# SRP68 Signal recognition particle subunit SRP68, Gallus gallus

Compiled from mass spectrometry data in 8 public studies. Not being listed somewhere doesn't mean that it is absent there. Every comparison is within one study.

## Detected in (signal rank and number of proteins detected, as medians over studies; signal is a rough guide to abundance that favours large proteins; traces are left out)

• DT40 cells	rank 550 of 5100 (2 studies, 450 to 660)
• midbrain	rank 700 of 5800 (1 study)
• embryonic fibroblasts	rank 460 of 2300 (1 study)
• liver	rank 1400 of 5300 (1 study)
• brain	rank 1500 of 6300 (1 study)
• bursa of Fabricius (Gallus gallus with Reticuloendotheliosis virus)	rank 1700 of 5600 (1 study)
• chondrogenic micromass culture	rank 3400 of 5900 (1 study)

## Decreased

• chondrogenic micromass cultures from chicken embryonic limb bud chondroprogenitor cells; day 6 vs day 1 of chondrogenic culture: 1.9x (n=3)